Metaxin-1 homolog (mtx-1) in Caenorhabditis elegans [O45503]

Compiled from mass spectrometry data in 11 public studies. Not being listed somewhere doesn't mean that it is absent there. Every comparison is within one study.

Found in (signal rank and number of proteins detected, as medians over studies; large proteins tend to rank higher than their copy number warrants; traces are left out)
- L4 larva  #1600 of 6000 (1 study)
- whole body  #2300 of 5200 (4 studies, 1600 to 2800)
- whole animal  #3200 of 6000 (1 study)
- whole organism  #2900 of 4800 (4 studies, 1900 to 3500)
- young adult  #3200 of 5200 (2 studies, 3100 to 3200)

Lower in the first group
- whole adult C. elegans worms | daf-2(e1370) vs wild type, both at day 15 of adulthood | 3x (n=4)